# O-Glycosyl hydrolases family 17 protein (At3g07320) in Arabidopsis thaliana

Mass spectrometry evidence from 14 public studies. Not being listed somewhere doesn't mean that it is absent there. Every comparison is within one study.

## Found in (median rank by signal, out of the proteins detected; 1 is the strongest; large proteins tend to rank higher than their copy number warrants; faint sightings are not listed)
* root  #1500 of 7100 (4 studies, 760 to 1900)
* seedling  #1600 of 5000 (5 studies, 1100 to 2600)
* shoot  #2500 of 6000 (3 studies, 2400 to 3200)
* whole plant  #2300 of 4300 (1 study)

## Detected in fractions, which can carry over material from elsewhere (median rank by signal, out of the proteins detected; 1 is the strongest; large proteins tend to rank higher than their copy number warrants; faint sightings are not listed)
* leaf, cell wall  #120 of 2300 (1 study)
* leaf, plasmodesmata  #34 of 150 (1 study)
* rosette, apoplast  #150 of 820 (1 study)

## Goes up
* Arabidopsis thaliana suspension cell cultures | phosphate vs phosphate-starved | 1.6-fold (n=4)
* Arabidopsis thaliana suspension cell cultures | phosphate vs phosphite | 1.6-fold (n=4)
* apoplastic cell wall-associated proteins extracted with CaCl2 from rosettes of Arabidopsis thaliana accession N14 | cold acclimation vs non-acclimated | 1.9-fold (n=4)

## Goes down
* Arabidopsis thaliana plants | nitrogen starvation vs control with nitrogen, in atg7 knockout | 2.1-fold (n=4)